**Homo sapiens DNAJC25, DnaJ homolog subfamily C member 25**

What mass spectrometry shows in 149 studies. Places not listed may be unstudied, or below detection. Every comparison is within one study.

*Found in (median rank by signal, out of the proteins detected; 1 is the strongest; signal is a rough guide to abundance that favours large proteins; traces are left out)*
- parietal cortex: #1500 of 3700 (1 study)
- temporal lobe: #1500 of 3800 (1 study)
- liver spheroids: #2000 of 5900 (1 study)
- cerebellum: #1600 of 3900 (1 study)
- hepatocytes: #1600 of 3500 (7 studies, 1200 to 2000)
- pancreatic islets: #1900 of 4700 (1 study)
- occipital cortex: #1800 of 3800 (1 study)
- proximal tubular epithelial cells: #2400 of 6400 (1 study)
- mesenchymal stem cells: #2500 of 6800 (1 study)
- hepatic stellate cells: #2500 of 6400 (1 study)
- bone marrow plasma cells: #2000 of 3900 (1 study)
- brain: #2100 of 3800 (1 study)
- bile duct: #2400 of 4600 (1 study)
- bone marrow mesenchymal stem cells: #3000 of 7100 (1 study)
- LS180 cells: #3800 of 11000 (1 study)
- osteoblasts: #3100 of 7100 (1 study)
- kidney tubular epithelial cells: #3600 of 9200 (1 study)
- hepatocyte spheroids: #2100 of 3200 (3 studies, 1700 to 2100)
- BT-20 cells: #3400 of 8100 (1 study)
- liver: #2700 of 5000 (12 studies, middle half 2100 to 3000)
- primary hepatocytes: #2900 of 5400 (2 studies, 2700 to 3000)
- BxPC-3 cells: #2300 of 3400 (2 studies, 2200 to 2300)
- retinal pigment epithelium: #3400 of 7100 (1 study)
- bone marrow mesenchymal stromal cells: #3100 of 5800 (1 study)
- K029A cells: #3200 of 6300 (1 study)
- coronary artery smooth muscle cells: #2500 of 4000 (1 study)
- Hs 578T cells: #3000 of 5800 (1 study)
- valve interstitial cells: #3500 of 7600 (1 study)
- astrocytes: #3000 of 5600 (1 study)
- osteosarcoma cells: #3500 of 7100 (1 study)
- TIG-3 cells: #3400 of 6700 (1 study)
- N/TERT-1 keratinocytes: #3500 of 6900 (1 study)
- metastatic pancreatic ductal adenocarcinoma tumor: #3600 of 7000 (1 study)
- astrocytes (Homo sapiens with Human immunodeficiency virus 1 with Severe acute respiratory syndrome coronavirus 2): #3200 of 5600 (1 study)
- fibroblasts (Homo sapiens with Murine respirovirus): #3700 of 7300 (1 study)
- ARPE-19 cells: #4000 of 8300 (1 study)
- astrocytes (Homo sapiens with Severe acute respiratory syndrome coronavirus 2): #3300 of 5600 (1 study)
- fibroblasts: #3800 of 7300 (1 study)
- OV231 cells: #3800 of 7200 (1 study)
- lentoid bodies: #4200 of 8700 (1 study)
- A673 cells: #3600 of 6300 (1 study)
- A-498 cells: #3900 of 7400 (1 study)
- pancreatic tumor: #4100 of 7600 (1 study)
- NCI-H660 cells: #4500 of 9500 (1 study)
- Caco-2 cells (Homo sapiens with Severe acute respiratory syndrome coronavirus 2): #3100 of 4500 (1 study)
- Caco-2 cells: #3400 of 5200 (1 study)
- iPSC-derived cardioids: #3200 of 4600 (1 study)
- LNCaP AI cells: #3900 of 6700 (1 study)
- granulosa cells: #3600 of 5700 (1 study)
- NCI-H1568 cells: #4100 of 7200 (1 study)
- craniopharyngioma: #3500 of 5300 (1 study)
- MDA-MB-231 cells: #4100 of 7000 (4 studies, 2100 to 6100)
- midbrain organoids: #3900 of 6300 (1 study)
- iPSC-derived astrocytes (Homo sapiens with JC polyomavirus): #4300 of 7600 (1 study)
- placenta barrier model: #4200 of 7200 (1 study)
- IMR-90 cells: #4300 of 7500 (1 study)
- Huh7 cells (Homo sapiens with MERS coronavirus): #4200 of 6900 (1 study)
- intestinal epithelial cell monolayers: #3800 of 5500 (1 study)
- thoracic aorta: #4200 of 6800 (1 study)
- MCF7 cells: #4600 of 8200 (4 studies, 3600 to 5700)
- pancreatic cancer cells: #4300 of 7000 (2 studies, 3200 to 5300)
- HAP1 cells: #4600 of 8300 (2 studies, 3800 to 5500)
- exocrine pancreas parenchyma: #3900 of 5900 (1 study)
- liver sinusoidal endothelial cells: #4300 of 6800 (1 study)
- embryonic stem cells: #5000 of 9300 (2 studies, 4100 to 5900)
- Calu-3 cells (Homo sapiens with Severe acute respiratory syndrome coronavirus 2): #4500 of 7400 (2 studies, 4100 to 4900)
- PC-3 cells: #5000 of 9000 (1 study)
- DKFZ-BT66 cells: #4000 of 5700 (1 study)
- SUM159PT cells: #4500 of 7200 (1 study)
- SaOS-2 cells: #4400 of 7000 (1 study)
- Huh7 cells: #4700 of 7900 (6 studies, 3500 to 6600)
- articular chondrocytes: #4500 of 7200 (1 study)
- 22Rv1 cells: #4600 of 7300 (1 study)
- Calu-3 cells: #4600 of 7400 (1 study)
- giant cell tumor of bone cells: #4500 of 7000 (1 study)
- HEK293T cells: #4600 of 7200 (3 studies, 3100 to 5000)
- HepG2 cells: #4900 of 8400 (2 studies, 4400 to 5400)
- HT-29 cells: #4500 of 6800 (1 study)
- HFFF-TERT fibroblasts (Homo sapiens with human cytomegalovirus): #4700 of 7300 (1 study)
- A549 cells (Homo sapiens with Influenza A virus): #5100 of 8600 (1 study)
- Ishikawa cells: #4600 of 6800 (1 study)
- HT-1080 cells: #5200 of 8900 (1 study)
- induced pluripotent stem cells: #4700 of 7100 (1 study)
- VCaP cells: #4700 of 7100 (1 study)
- WM239A cells: #4700 of 7200 (1 study)
- pancreatic neuroendocrine neoplasm: #4700 of 7000 (1 study)
- foreskin fibroblasts: #4800 of 7200 (1 study)
- iPSC-derived retinal pigment epithelium: #4900 of 7600 (1 study)
- SNU-C5 cells: #5100 of 8000 (1 study)
- MIA PaCa-2 cells: #4700 of 7000 (1 study)
- microglia: #4800 of 7200 (1 study)
- iPSC-derived cardiomyocytes: #5400 of 8800 (2 studies, 4200 to 6500)
- SNU-C5 cells (Homo sapiens with Escherichia coli): #5500 of 9100 (1 study)
- LS1034 cells: #5200 of 7900 (1 study)
- BT-549 cells: #4900 of 7000 (1 study)
- Huh7 cells (Homo sapiens with Severe acute respiratory syndrome coronavirus 2): #5100 of 7600 (1 study)
- KYSE-270 cells: #5300 of 8300 (1 study)
- embryoid bodies: #5800 of 9500 (1 study)
- melanoma: #5100 of 7300 (1 study)
- cultured cancer cells: #5800 of 8300 (1 study)
- SK-MEL-28 cells: #6800 of 11000 (1 study)
- colorectal tumor: #6900 of 10000 (1 study)
- HCT116 cells: #7500 of 11000 (1 study)

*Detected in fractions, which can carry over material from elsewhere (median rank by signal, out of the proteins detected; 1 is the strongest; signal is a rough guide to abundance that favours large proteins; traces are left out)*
- HEK293T cells, REEP5-positive ER membrane vesicles: #360 of 3700 (1 study)
- liver, microsomes: #1000 of 3800 (1 study)

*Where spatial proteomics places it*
- endoplasmic reticulum: Flp-In 293 cells, SGBS adipocytes, A549 cells

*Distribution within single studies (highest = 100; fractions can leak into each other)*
- pleura cancer cell lines 100, thyroid cancer cells 79, kidney cancer cell lines 70, central nervous system cancer cell lines 68, down to haematopoietic and lymphoid cancer cell lines 30
- hepatocytes 100, hepatic stellate cells 19, Kupffer cells 8, liver sinusoidal endothelial cells 4
- SNU-387 cells 100, SNU-182 cells 45, HuH-6 cells 44, HepG2 cells 42, down to PH5CH hepatocytes 7
- fractions of HEK293T cells: REEP5-positive ER membrane vesicles 100, microsomes 11, whole 4
- fractions of HEK293T cells: SEC61b-positive ER membrane vesicles 100, microsomes 18, whole 7

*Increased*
- human A375 melanoma cells | CR-1-31-B (10 nM, 36 h) vs DMSO | 2.6-fold (n=4)
- human ASC/TERT1 adipose-derived mesenchymal stem cells carrying an empty vector | osteogenic induction for 14 days vs growth medium (day 0), mock control cells | 2.7-fold (n=3)
- primary B cells isolated from human peripheral blood and cultured | EBV infection (2 days) vs uninfected | 1.4-fold (n=3)
- primary B cells isolated from human peripheral blood and cultured | EBV infection (4 days) vs uninfected | 1.8-fold (n=3)
- primary B cells isolated from human peripheral blood and cultured | EBV infection (7 days) vs uninfected | 1.9-fold (n=3)
- primary B cells isolated from human peripheral blood and cultured | EBV infection (14 days) vs uninfected | 2.8-fold (n=3)
- primary B cells isolated from human peripheral blood and cultured | EBV infection (28 days) vs uninfected | 3.4-fold (n=3)
- cultured human cells | covalent PIN1 inhibitor CL71 vs DMSO | 1.3-fold (n=2)
- human HCT116 cells with auxin-inducible degron-tagged UPF1 | auxin-induced UPF1 depletion (18 h) vs DMSO | 1.6-fold (n=5)
- human HEK293 wild-type cells | hypoxia (1% O2, 1 week) vs normoxia (21% O2) | 1.6-fold (n=3)
- human HEK293T cells | chronic heat stress 39 °C for 4 days vs 37 °C, Hsp90β knockout | 3.8-fold (n=3)
- human HMC3 microglial cells | narciclasine (24 h) vs DMSO | 1.6-fold (n=3)
- human HT-29 colorectal adenocarcinoma cells | 25 µM mitragynine (24 h) vs DMSO vehicle | 1.8-fold (n=5)
- human HT-29 colorectal adenocarcinoma cells | 50 µM mitragynine (24 h) vs DMSO vehicle | 2.6-fold (n=5)
- proliferative early-passage human IMR90 lung fibroblasts | Inflachromene (5 days) vs untreated | 1.9-fold (n=3)
- human iPSC-derived cells carrying doxycycline-inducible NGN2, cultured feeder-free | day 14 of neuronal induction vs undifferentiated iPSCs | 2.5-fold (n=3)
- human induced pluripotent stem cells differentiated into keratinocytes in culture | day 17 of differentiation vs day 0 | 1.5-fold (n=5)
- human Ff-I01 iPSCs differentiated into hepatocyte-like cells in 2D culture | day 4 of differentiation vs day 0 iPSCs | 3.6-fold (n=2)
- human Ff-I01 iPSCs differentiated into hepatocyte-like cells in 2D culture | day 7 of differentiation vs day 0 iPSCs | 4.2-fold (n=3)
- human Ff-I01 iPSCs differentiated into hepatocyte-like cells in 2D culture | day 9 of differentiation vs day 0 iPSCs | 4.6-fold (n=3)
- human Ff-I01 iPSCs differentiated into hepatocyte-like cells in 2D culture | day 11 of differentiation vs day 0 iPSCs | 7-fold (n=3); this study has 3 more such comparisons
- human jejunal enteroids derived from adult stem cells | apical-out suspension culture vs Matrigel culture, both in differentiation medium for 6 days | 3.4-fold (n=4)
- immortalized human KM155C25 skeletal muscle satellite cells | differentiation day 3 (72 h) vs proliferating myoblasts (day -1) | 1.4-fold (n=3)
- immortalized human KM155C25 skeletal muscle satellite cells | differentiation day 4 (96 h) vs proliferating myoblasts (day -1) | 1.5-fold (n=3)
- fresh-frozen tumour tissue from patients with liver or bile duct cancers | hepatocellular carcinoma vs intrahepatic cholangiocarcinoma on normal liver | 2.7-fold (n=6)
- membrane proteins from human lung adenocarcinoma cell lines | CL1-5 cell line vs CL1-0 cell line | 2.7-fold (n=3)
- human MCF7 breast cancer cells | STARD7 shRNA knockdown vs control shRNA | 1.7-fold (n=3)
- human MCF7 breast cancer cells | tamoxifen-resistant (TAMR) vs parental, both serum-starved and unstimulated | 1.7-fold (n=3)
- human MDA-MB-231 breast cancer cells | palbociclib (7 days) vs DMSO, serum-free medium for the last 24 h | 1.3-fold (n=3)
- human OCI-Ly18 diffuse large B cell lymphoma cells | DOT1L inhibitor plus EZH2 inhibitor vs DMSO | 2.1-fold (n=4)
- human PaTu-8902 pancreatic cancer cells | 500 nM brequinar (7 days) vs DMSO | 1.3-fold (n=3)
- human PaTu-8902 pancreatic cancer cells | 5 uM brequinar (7 days) vs DMSO | 1.6-fold (n=3)
- human PaTu-8988T pancreatic cancer cells | 5 uM brequinar (24 h) vs DMSO | 1.4-fold (n=3)
- human RPE1 cells arrested in G1 with palbociclib | palbociclib 6 days vs 2 days | 1.4-fold (n=3)
- human SH-SY5Y neuroblastoma cells | differentiation for 10 days vs undifferentiated, wild type | 2.6-fold (n=3)
- post-mortem middle temporal lobe grey matter from human donors | early-onset Alzheimer's disease vs age-matched cognitively unimpaired younger controls | 1.6-fold (n=11)
- human UM-Chor1 chordoma cells expressing Cas9 | TBXT-inhibiting DARPin D4 vs control DARPin E3_5, both with non-targeting sgRNA | 1.7-fold (n=3)

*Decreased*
- human 22Rv1 prostate cancer cells vs human RWPE-1 benign prostate epithelial cells | 22Rv1 prostate cancer cells vs benign RWPE-1 cells, both in MEM | quantified only in RWPE-1 MEM (n=3)
- human Huh7.5 hepatoma cells transduced with lentivirus | Zika virus infection vs mock, in empty-vector control cells | 2.3-fold (n=4)
- human Huh7.5 hepatoma cells transduced with lentivirus | dengue virus 2 infection vs mock, in empty-vector control cells | 1.9-fold (n=5)
- human hiPSC-derived Ngn2-induced neurons vs human hiPSCs | Ngn2-induced neurons (18 days) vs hiPSCs | 4.6-fold (n=2)
- H9 human embryonic stem cells differentiating into induced neurons by NGN2 induction | day 8 vs day 0 of neuronal differentiation | 1.7-fold (n=2)
- H9 human embryonic stem cells differentiating into induced neurons by NGN2 induction | day 10 vs day 0 of neuronal differentiation | 2.2-fold (n=2)
- liver tissue from patients with hepatocellular carcinoma | hepatocellular carcinoma tumor vs adjacent non-tumor tissue | 2.7-fold (n=124)
- RIPA-soluble protein fraction of human liver tissue | severe alcohol-related hepatitis vs healthy liver | 2.2-fold (n=11)
- human PC3 prostate cancer cells vs human RWPE-1 benign prostate epithelial cells | PC3 prostate cancer cells vs benign RWPE-1 cells, both in MEM | 2.6-fold (n=3)
- human PC3 cells | compound T (48 h) vs DMSO | 1.6-fold (n=3)
- human SUM159 breast cancer cells | MZ1-resistant vs parental | 2-fold (n=4)
- human U251 glioblastoma cells under continuous temozolomide treatment | temozolomide for 6 days vs untreated | quantified only in Day 0 (n=5)

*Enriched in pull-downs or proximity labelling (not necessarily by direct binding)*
- anti-FLAG pull-downs from human Flp-In T-REx HEK293 cells inducibly expressing V5-FLAG-tagged GCase or empty vector | wild-type GCase pull-down vs empty vector control | 19-fold (n=2)
- anti-FLAG pull-downs from human Flp-In T-REx HEK293 cells inducibly expressing V5-FLAG-tagged GCase or empty vector | E326K GCase pull-down vs empty vector control | 19-fold (n=2)
- anti-FLAG pull-downs from human Flp-In T-REx HEK293 cells inducibly expressing V5-FLAG-tagged GCase or empty vector | L444P GCase pull-down vs empty vector control | 15-fold (n=2)
- probe-labelled, click-enriched proteins from human HEK293T cells overexpressing ZDHHC20 | ZDHHC20(Y181G) vs wild-type ZDHHC20, both labelled with 18-Bz probe | quantified only in Y181G mutant (n=4)

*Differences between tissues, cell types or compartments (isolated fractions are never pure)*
- Homo sapiens | foreskin fibroblasts vs HS980 embryonic stem cells | 1.5-fold higher (n=3)
- human HEK293T cells expressing cleavable epitope-tagged REEP5 | microsomes vs cell lysate | 2.3-fold higher (n=3)
- Homo sapiens | hepatic stellate cells vs hepatocytes | 5-fold lower (n=3)
- Homo sapiens | liver sinusoidal endothelial cells vs hepatocytes | 26-fold lower (n=3)
- Homo sapiens | fibroblast-like synoviocytes vs mesenchymal stromal cells | 3.1-fold lower (n=5)

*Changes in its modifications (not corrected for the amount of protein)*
- T356 phosphorylation (Q9H1X3): human A549 cells | HBSS starvation (1 h) vs fed DMEM | 3.6-fold higher (n=6)
- T356 phosphorylation (Q9H1X3): human BT-474 cells | 10% serum (10 min) vs untreated | 13-fold lower (n=4)
- T356 phosphorylation (Q9H1X3): human DLD-1 cells | 10% serum (10 min) vs untreated | 4.4-fold lower (n=4)
- T356 phosphorylation (Q9H1X3): human HaCaT cells | 10% serum (10 min) vs untreated | 4.2-fold lower (n=4)
- T356 phosphorylation (Q9H1X3): human ML-1 cells | 10% serum (10 min) vs untreated | 7.2-fold lower (n=4)